**Protein abundance in human K562 leukemia cells with the SNORD91A snoRNA gene inactivated, untreated (1 to 258 of 4134)**

SNORD91A is a box C/D small nucleolar RNA. RNAs of this class guide 2'-O-methylation of ribosomal and other RNAs. Its gene was inactivated in K562, a chronic myeloid leukemia cell line with erythroid features. These cells were grown without the phorbol ester used elsewhere in the study to induce megakaryocyte-like differentiation.

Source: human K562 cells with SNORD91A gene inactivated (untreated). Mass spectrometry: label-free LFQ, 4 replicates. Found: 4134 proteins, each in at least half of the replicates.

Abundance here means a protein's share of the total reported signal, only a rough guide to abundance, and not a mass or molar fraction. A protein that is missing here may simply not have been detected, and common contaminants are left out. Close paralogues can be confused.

H2AC20/H2AC18 – Histone H2A type 2-C — 22000 ppm
ACTB – Actin, cytoplasmic 1 — 21000 ppm
H2BC9/H2BC18 – Histone H2B type 1-H — 19000 ppm
EEF1A1/EEF1A1P5 – Elongation factor 1-alpha 1 — 17000 ppm
HSP90AB1 – Heat shock protein HSP 90-beta — 14000 ppm
H3C15 – Histone H3.2 — 12000 ppm
TUBA1B – Tubulin alpha-1B chain — 12000 ppm
GAPDH – Glyceraldehyde-3-phosphate dehydrogenase — 9700 ppm
ENO1 – Alpha-enolase — 9400 ppm
H4C1 – Histone H4 — 8400 ppm
CSE1L – Exportin-2 — 8100 ppm
TUBB4B – Tubulin beta-4B chain — 7500 ppm
RPS27A/UBA52 – Ubiquitin-ribosomal protein eS31 fusion protein — 7200 ppm
H1-4 – Histone H1.4 — 7000 ppm
TUBB – Tubulin beta chain — 7000 ppm
HSPA8 – Heat shock cognate 71 kDa protein — 6600 ppm
HSPA6 – Heat shock 70 kDa protein 6 — 6500 ppm
PRDX1 – Peroxiredoxin-1 — 6400 ppm
HNRNPA2B1 – Heterogeneous nuclear ribonucleoproteins A2/B1 — 6200 ppm
PPIA – Peptidyl-prolyl cis-trans isomerase A — 6000 ppm
PFN1 – Profilin-1 — 5700 ppm
CLIC1 – Chloride intracellular channel protein 1 — 5000 ppm
ALDOA – Fructose-bisphosphate aldolase A — 4900 ppm
GSTP1 – Glutathione S-transferase P — 4800 ppm
HNRNPK – Heterogeneous nuclear ribonucleoprotein K — 4300 ppm
NPM1 – Nucleophosmin — 4100 ppm
NME2 – Nucleoside diphosphate kinase B — 4000 ppm
MDH2 – Malate dehydrogenase, mitochondrial — 3900 ppm
RAN – GTP-binding nuclear protein Ran — 3900 ppm
HNRNPA1 – Heterogeneous nuclear ribonucleoprotein A1 — 3800 ppm
H2BC17 – Histone H2B type 1-O — 3800 ppm
HNRNPU – Heterogeneous nuclear ribonucleoprotein U — 3600 ppm
HSP90AA1 – Heat shock protein HSP 90-alpha — 3500 ppm
LDHB – L-lactate dehydrogenase B chain — 3500 ppm
HNRNPC – Heterogeneous nuclear ribonucleoprotein C — 3400 ppm
HSPD1 – 60 kDa heat shock protein, mitochondrial — 3400 ppm
HNRNPD – Heterogeneous nuclear ribonucleoprotein D0 — 3300 ppm
PSMD11 – 26S proteasome non-ATPase regulatory subunit 11 — 3200 ppm
EEF2 – Elongation factor 2 — 3100 ppm
TPI1 – Triosephosphate isomerase — 3000 ppm
PGK1 – Phosphoglycerate kinase 1 — 3000 ppm
LDHA – L-lactate dehydrogenase A chain — 2800 ppm
VDAC2 – Non-selective voltage-gated ion channel VDAC2 — 2800 ppm
RPL18 – Large ribosomal subunit protein eL18 — 2700 ppm
CFL1 – Cofilin-1 — 2700 ppm
FLOT1 – Flotillin-1 — 2600 ppm
HSPA1B/HSPA1A – Heat shock 70 kDa protein 1B — 2600 ppm
H1-2 – Histone H1.2 — 2500 ppm
RPLP0/RPLP0P6 – Large ribosomal subunit protein uL10 — 2400 ppm
RPSA/RPSA2 – Small ribosomal subunit protein uS2 — 2400 ppm
CCT4 – T-complex protein 1 subunit delta — 2400 ppm
SLC25A5 – ADP/ATP translocase 2 — 2400 ppm
EIF4A1 – Eukaryotic initiation factor 4A-I — 2400 ppm
RPS6 – Small ribosomal subunit protein eS6 — 2300 ppm
RPL22 – Large ribosomal subunit protein eL22 — 2300 ppm
RPL7 – Large ribosomal subunit protein uL30 — 2300 ppm
RPS8 – Small ribosomal subunit protein eS8 — 2100 ppm
SET – Protein SET — 2100 ppm
EEF1G – Elongation factor 1-gamma — 2000 ppm
RPL4 – Large ribosomal subunit protein uL4 — 2000 ppm
HSPA9 – Stress-70 protein, mitochondrial — 2000 ppm
SOD1 – Superoxide dismutase [Cu-Zn] — 2000 ppm
ANXA1 – Annexin A1 — 2000 ppm
YWHAZ – 14-3-3 protein zeta/delta — 1900 ppm
HNRNPH1 – Heterogeneous nuclear ribonucleoprotein H — 1900 ppm
RPL24 – Large ribosomal subunit protein eL24 — 1900 ppm
ATP5F1A – ATP synthase F(1) complex subunit alpha, mitochondrial — 1900 ppm
RPL6 – Large ribosomal subunit protein eL6 — 1900 ppm
CCT8 – T-complex protein 1 subunit theta — 1900 ppm
FASN – Fatty acid synthase — 1900 ppm
SLC25A3 – Solute carrier family 25 member 3 — 1800 ppm
NAP1L1 – Nucleosome assembly protein 1-like 1 — 1800 ppm
VDAC1 – Non-selective voltage-gated ion channel VDAC1 — 1800 ppm
HSPE1 – 10 kDa heat shock protein, mitochondrial — 1800 ppm
H3-7 – Histone H3-7 — 1800 ppm
PKM – Pyruvate kinase PKM — 1800 ppm
RPL11 – Large ribosomal subunit protein uL5 — 1800 ppm
PRDX6 – Peroxiredoxin-6 — 1800 ppm
RPL12 – Large ribosomal subunit protein uL11 — 1700 ppm
BLVRB – Flavin reductase (NADPH) — 1700 ppm
HNRNPAB – Heterogeneous nuclear ribonucleoprotein A/B — 1700 ppm
RPL27A – Large ribosomal subunit protein uL15 — 1700 ppm
RPS2 – Small ribosomal subunit protein uS5 — 1700 ppm
RPL29 – Large ribosomal subunit protein eL29 — 1700 ppm
RPS20 – Small ribosomal subunit protein uS10 — 1700 ppm
RPS23 – Small ribosomal subunit protein uS12 — 1700 ppm
PTBP1 – Polypyrimidine tract-binding protein 1 — 1700 ppm
RPL23 – Large ribosomal subunit protein uL14 — 1600 ppm
HNRNPA0 – Heterogeneous nuclear ribonucleoprotein A0 — 1600 ppm
EIF5A/EIF5AL1 – Eukaryotic translation initiation factor 5A-1 — 1600 ppm
NCL – Nucleolin — 1600 ppm
RPL7A – Large ribosomal subunit protein eL8 — 1600 ppm
PCBP1 – Poly(rC)-binding protein 1 — 1600 ppm
PA2G4 – Proliferation-associated protein 2G4 — 1600 ppm
RPS13 – Small ribosomal subunit protein uS15 — 1600 ppm
RPL31 – Large ribosomal subunit protein eL31 — 1600 ppm
RPL5 – Large ribosomal subunit protein uL18 — 1600 ppm
ATP5F1B – ATP synthase F(1) complex subunit beta, mitochondrial — 1500 ppm
KRT8 – Keratin, type II cytoskeletal 8 — 1500 ppm
RACK1 – Small ribosomal subunit protein RACK1 — 1500 ppm
RPS9 – Small ribosomal subunit protein uS4 — 1500 ppm
MSN – Moesin — 1500 ppm
RPS3 – Small ribosomal subunit protein uS3 — 1500 ppm
SNRPD1 – Small nuclear ribonucleoprotein Sm D1 — 1500 ppm
PCBP2 – Poly(rC)-binding protein 2 — 1500 ppm
SFPQ – Splicing factor, proline- and glutamine-rich — 1500 ppm
HSPB1 – Heat shock protein beta-1 — 1500 ppm
HNRNPM – Heterogeneous nuclear ribonucleoprotein M — 1500 ppm
FSCN1 – Fascin — 1500 ppm
RPL8 – Large ribosomal subunit protein uL2 — 1500 ppm
HSPA5 – Endoplasmic reticulum chaperone BiP — 1500 ppm
RPL14 – Large ribosomal subunit protein eL14 — 1400 ppm
RAB6A – Ras-related protein Rab-6A — 1400 ppm
RPL15 – Large ribosomal subunit protein eL15 — 1400 ppm
SRSF3 – Serine/arginine-rich splicing factor 3 — 1400 ppm
RPS4X – Small ribosomal subunit protein eS4, X isoform — 1400 ppm
CCT2 – T-complex protein 1 subunit beta — 1400 ppm
CCT7 – T-complex protein 1 subunit eta — 1400 ppm
RPL3 – Large ribosomal subunit protein uL3 — 1400 ppm
H1-5 – Histone H1.5 — 1400 ppm
XRCC5 – X-ray repair cross-complementing protein 5 — 1400 ppm
TUFM – Elongation factor Tu, mitochondrial — 1400 ppm
SYNCRIP – Heterogeneous nuclear ribonucleoprotein Q — 1400 ppm
CCT3 – T-complex protein 1 subunit gamma — 1400 ppm
HSP90B1 – Endoplasmin — 1300 ppm
EEF1B2 – Elongation factor 1-beta — 1300 ppm
RANBP1 – Ran-specific GTPase-activating protein — 1300 ppm
GPI – Glucose-6-phosphate isomerase — 1300 ppm
CCT6A – T-complex protein 1 subunit zeta — 1300 ppm
RPL13 – Large ribosomal subunit protein eL13 — 1300 ppm
PARK7 – Parkinson disease protein 7 — 1300 ppm
DDX5 – Probable ATP-dependent RNA helicase DDX5 — 1300 ppm
WARS1 – Tryptophan--tRNA ligase, cytoplasmic — 1300 ppm
SUMO2 – Small ubiquitin-related modifier 2 — 1300 ppm
TXN – Thioredoxin — 1300 ppm
HMGB1 – High mobility group protein B1 — 1300 ppm
RBMX – RNA-binding motif protein, X chromosome — 1300 ppm
RPL27 – Large ribosomal subunit protein eL27 — 1300 ppm
RPL23A – Large ribosomal subunit protein uL23 — 1300 ppm
RPS14 – Small ribosomal subunit protein uS11 — 1300 ppm
HNRNPA3 – Heterogeneous nuclear ribonucleoprotein A3 — 1200 ppm
PEBP1 – Phosphatidylethanolamine-binding protein 1 — 1200 ppm
TCP1 – T-complex protein 1 subunit alpha — 1200 ppm
RPL21 – Large ribosomal subunit protein eL21 — 1200 ppm
PRDX2 – Peroxiredoxin-2 — 1200 ppm
RPS16 – Small ribosomal subunit protein uS9 — 1200 ppm
PGD – 6-phosphogluconate dehydrogenase, decarboxylating — 1200 ppm
RPL18A – Large ribosomal subunit protein eL20 — 1200 ppm
DDX21 – Nucleolar RNA helicase 2 — 1200 ppm
RPL13A – Large ribosomal subunit protein uL13 — 1200 ppm
RPL35 – Large ribosomal subunit protein uL29 — 1200 ppm
GDI2 – Rab GDP dissociation inhibitor beta — 1200 ppm
CKB – Creatine kinase B-type — 1200 ppm
H2AZ2/H2AZ1 – Histone H2A.V — 1200 ppm
RPS7 – Small ribosomal subunit protein eS7 — 1200 ppm
DDX39B – Spliceosome RNA helicase DDX39B — 1200 ppm
RPL19 – Large ribosomal subunit protein eL19 — 1200 ppm
RPS18 – Small ribosomal subunit protein uS13 — 1200 ppm
TKT – Transketolase — 1200 ppm
GART – Trifunctional purine biosynthetic protein adenosine-3 — 1200 ppm
KRT18 – Keratin, type I cytoskeletal 18 — 1200 ppm
RPS25 – Small ribosomal subunit protein eS25 — 1200 ppm
SERBP1 – SERPINE1 mRNA-binding protein 1 — 1100 ppm
RPS3A – Small ribosomal subunit protein eS1 — 1100 ppm
NME1 – Nucleoside diphosphate kinase A — 1100 ppm
PGAM1 – Phosphoglycerate mutase 1 — 1100 ppm
PDIA3 – Protein disulfide-isomerase A3 — 1100 ppm
SUB1 – Activated RNA polymerase II transcriptional coactivator p15 — 1100 ppm
CALR – Calreticulin — 1100 ppm
VIM – Vimentin — 1100 ppm
RPS11 – Small ribosomal subunit protein uS17 — 1100 ppm
RPL9 – Large ribosomal subunit protein uL6 — 1100 ppm
AASDHPPT – L-aminoadipate-semialdehyde dehydrogenase-phosphopantetheinyl transferase — 1100 ppm
CACYBP – Calcyclin-binding protein — 1100 ppm
SRSF2 – Serine/arginine-rich splicing factor 2 — 1100 ppm
PAICS – Bifunctional phosphoribosylaminoimidazole carboxylase/phosphoribosylaminoimidazole succinocarboxamide synthetase — 1100 ppm
PPIB – Peptidyl-prolyl cis-trans isomerase B — 1100 ppm
RPS15A – Small ribosomal subunit protein uS8 — 1100 ppm
AHCY – Adenosylhomocysteinase — 1100 ppm
RPL39P5/RPL39 – Putative ribosomal protein eL39-like 5 — 1100 ppm
KPNB1 – Importin subunit beta-1 — 1000 ppm
TUBB8/TUBB8B – Tubulin beta-8 chain — 1000 ppm
CLTC – Clathrin heavy chain 1 — 1000 ppm
CANX – Calnexin — 1000 ppm
PSMA5 – Proteasome subunit alpha type-5 — 1000 ppm
STIP1 – Stress-induced-phosphoprotein 1 — 1000 ppm
CAP1 – Adenylyl cyclase-associated protein 1 — 990 ppm
NASP – Nuclear autoantigenic sperm protein — 980 ppm
PPA1 – Inorganic pyrophosphatase — 980 ppm
UBE2L3 – Ubiquitin-conjugating enzyme E2 L3 — 970 ppm
ACTG1 – Actin, cytoplasmic 2 — 960 ppm
NACA – Nascent polypeptide-associated complex subunit alpha, muscle-specific form — 960 ppm
FUS – RNA-binding protein FUS — 950 ppm
YBX1 – Y-box-binding protein 1 — 950 ppm
RPS12 – Small ribosomal subunit protein eS12 — 940 ppm
ANP32B – Acidic leucine-rich nuclear phosphoprotein 32 family member B — 940 ppm
DHX9 – ATP-dependent RNA helicase A — 930 ppm
C1QBP – Complement component 1 Q subcomponent-binding protein, mitochondrial — 930 ppm
RPS28 – Small ribosomal subunit protein eS28 — 920 ppm
RPL28 – Large ribosomal subunit protein eL28 — 920 ppm
HNRNPL – Heterogeneous nuclear ribonucleoprotein L — 910 ppm
PSMA6 – Proteasome subunit alpha type-6 — 910 ppm
CCT5 – T-complex protein 1 subunit epsilon — 910 ppm
PHB2 – Prohibitin-2 — 900 ppm
FH – Fumarate hydratase, mitochondrial — 900 ppm
WDHD1 – WD repeat and HMG-box DNA-binding protein 1 — 900 ppm
RPLP1 – Large ribosomal subunit protein P1 — 890 ppm
HNRNPR – Heterogeneous nuclear ribonucleoprotein R — 890 ppm
SRSF6 – Serine/arginine-rich splicing factor 6 — 870 ppm
TALDO1 – Transaldolase — 870 ppm
RPS24 – Small ribosomal subunit protein eS24 — 870 ppm
SNRPD3 – Small nuclear ribonucleoprotein Sm D3 — 870 ppm
RPS27 – Small ribosomal subunit protein eS27 — 860 ppm
HNRNPH3 – Heterogeneous nuclear ribonucleoprotein H3 — 860 ppm
RAB1A – Ras-related protein Rab-1A — 860 ppm
MDH1 – Malate dehydrogenase, cytoplasmic — 850 ppm
U2AF1/U2AF1L4 – Splicing factor U2AF 35 kDa subunit — 850 ppm
LMNB1 – Lamin-B1 — 850 ppm
PABPC1 – Polyadenylate-binding protein 1 — 840 ppm
SSBP1 – Single-stranded DNA-binding protein, mitochondrial — 840 ppm
FAU – Ubiquitin-like FUBI-ribosomal protein eS30 fusion protein — 840 ppm
ACLY – ATP-citrate synthase — 830 ppm
TMPO – Lamina-associated polypeptide 2, isoform alpha — 830 ppm
PDIA6 – Protein disulfide-isomerase A6 — 820 ppm
EIF2S3/EIF2S3B – Eukaryotic translation initiation factor 2 subunit 3 — 820 ppm
RPS17 – Small ribosomal subunit protein eS17 — 810 ppm
PTGES3 – Prostaglandin E synthase 3 — 810 ppm
TARS1 – Threonine--tRNA ligase 1, cytoplasmic — 800 ppm
MATR3 – Matrin-3 — 790 ppm
HNRNPF – Heterogeneous nuclear ribonucleoprotein F — 790 ppm
CDK1 – Cyclin-dependent kinase 1 — 790 ppm
PCNA – Proliferating cell nuclear antigen — 790 ppm
RAP1B/RAP1BL – Ras-related protein Rap-1b — 780 ppm
RPL17 – Large ribosomal subunit protein uL22 — 780 ppm
TMEM14C – Transmembrane protein 14C — 780 ppm
ARHGDIA – Rho GDP-dissociation inhibitor 1 — 780 ppm
RPL10A – Large ribosomal subunit protein uL1 — 780 ppm
VCP – Transitional endoplasmic reticulum ATPase — 770 ppm
PRPF8 – Pre-mRNA-processing-splicing factor 8 — 760 ppm
TUBA1C – Tubulin alpha-1C chain — 750 ppm
RPL26 – Large ribosomal subunit protein uL24 — 750 ppm
ACTN4 – Alpha-actinin-4 — 740 ppm
SRSF7 – Serine/arginine-rich splicing factor 7 — 740 ppm
U2AF2 – Splicing factor U2AF 65 kDa subunit — 730 ppm
LGALS1 – Galectin-1 — 730 ppm
MACROH2A1 – Core histone macro-H2A.1 — 730 ppm
PDCD6IP – Programmed cell death 6-interacting protein — 720 ppm
PPP2R1A – Serine/threonine-protein phosphatase 2A 65 kDa regulatory subunit A alpha isoform — 720 ppm
SRSF1 – Serine/arginine-rich splicing factor 1 — 720 ppm
RPS19 – Small ribosomal subunit protein eS19 — 720 ppm
KHDRBS1 – KH domain-containing, RNA-binding, signal transduction-associated protein 1 — 710 ppm
NUDC – Nuclear migration protein nudC — 710 ppm
VDAC3 – Non-selective voltage-gated ion channel VDAC3 — 710 ppm
RPS5 – Small ribosomal subunit protein uS7 — 700 ppm
GANAB – Neutral alpha-glucosidase AB — 700 ppm
IPO5 – Importin-5 — 700 ppm
TRAP1 – Heat shock protein 75 kDa, mitochondrial — 700 ppm
RPS26/RPS26P11 – Small ribosomal subunit protein eS26 — 690 ppm

Histones, cytoplasmic actin, elongation factor 1-alpha, HSP90, tubulins and glycolytic enzymes dominate the top of the list, typical of a whole-cell lysate from dividing cells.